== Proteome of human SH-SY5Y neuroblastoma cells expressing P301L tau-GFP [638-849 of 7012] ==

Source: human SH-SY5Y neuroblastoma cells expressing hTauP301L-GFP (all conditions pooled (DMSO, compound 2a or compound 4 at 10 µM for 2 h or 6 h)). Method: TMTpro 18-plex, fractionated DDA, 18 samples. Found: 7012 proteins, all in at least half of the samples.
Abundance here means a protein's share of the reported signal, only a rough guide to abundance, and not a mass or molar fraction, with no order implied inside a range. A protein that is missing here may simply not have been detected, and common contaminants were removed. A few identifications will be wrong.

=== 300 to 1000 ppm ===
- ACAT2
- ACTN1
- ALDH2
- ALYREF
- AP2A1
- APEX1
- APRT
- ARGLU1
- ARPC1A
- ATAD3A
- ATP5PO
- CDK6
- CHCHD3
- CKMT1A
- CNTN1
- COPS2
- COPS4
- COX5A
- CPNE3
- CTBP2
- DCTN2
- DNAAF5
- DNM1
- DTYMK
- EIF1AX/EIF1AY
- EIF3E
- ELOB
- ETFA
- FHL1
- FTSJ3
- GLOD4
- GPRIN1
- H2AC6
- HADH
- HDGFL2
- LYN
- MT-CO2
- MTA1
- NEFM
- NHERF1
- NOP58
- NSD2
- NUTF2
- OPA1
- PAFAH1B3
- PBRM1
- PDGFRB
- PEBP1
- PRDX3
- PREP
- PRPF40A
- PSAP
- PSMD8
- PSME1
- RAB2A
- RBM28
- RBM4B
- RPS14
- RRP12
- RTRAF
- SAP18
- SARS1
- SKP1
- SNRPA
- SNRPG/SNRPGP15
- SRI
- SUMO1
- SYNE2
- TMOD1
- TPT1
- TXNRD1
- U2AF1
- U2AF2
- U2SURP
- UHRF1
- UQCRC2
- XPO7

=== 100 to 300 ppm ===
- ACO2
- ACP1
- ACTL6A
- ACTR1A
- ADNP
- AGPS
- AK2
- ALDH7A1
- ALDH9A1
- API5
- ARHGAP1
- ARPC2
- ARPC3
- ARPC4
- ATP6V1B2
- BANF1
- BCAP31
- BMS1
- BOLA2
- BOP1
- CDC73
- CKAP4
- CLIC1
- CNP
- COPG1
- CORO1B
- COX5B
- CPSF6
- CRIP2
- CSK
- CTSD
- DBI
- DDAH1
- DDOST
- DHX36
- DKC1
- DLST
- DNAJB1
- DYNLL1
- ECH1
- EDF1
- EIF3H
- EIF4E
- ELAVL1
- ESYT1
- FABP5
- FAM161A
- FARSA
- FLOT2
- GAR1
- GNAS
- GRB2
- GSR
- GSTO1
- H1-0
- HSPA4L
- IDE
- IK
- IRGQ
- ITGB1
- KDM1A
- KIF1A
- KPNA4
- KPNA6
- LBR
- LIMA1
- LIMCH1
- LYPLA2
- MAP2K2
- NAP1L4
- NAT10
- NCAPH
- NDUFS1
- NOP2
- NUDCD3
- NUP155
- NUP214
- NUP98
- PABPN1/BCL2L2
- PDCD5
- PDHA1
- PDHB
- PES1
- PHF6
- PLEKHD1
- POLR2B
- PRDX5
- PRMT5
- PRPF31
- PRPS1
- PSAT1
- PSMD12
- PSMD6
- PSMD7
- PSME2
- PTMA
- RAC1
- RBM39
- RDX
- RNH1
- RPS15
- RPS29
- RTF1
- SARNP
- SCP2
- SDHA
- SEC22B
- SEC23B
- SGTA
- SH3GL1
- SMCHD1
- SNRPA1
- SNRPN/SNRPB
- SPTBN2
- SRSF2
- STAT1
- STRAP
- SUPT6H
- TCAF1
- TMPO
- TRA2A
- TSN
- UBA6
- UBE2L3
- UBE2M
- UBE2O
- UBFD1
- UNC45A
- UQCRC1
- USP7
- VPS35
- YBX1
- YKT6
- YWHAH
- YY1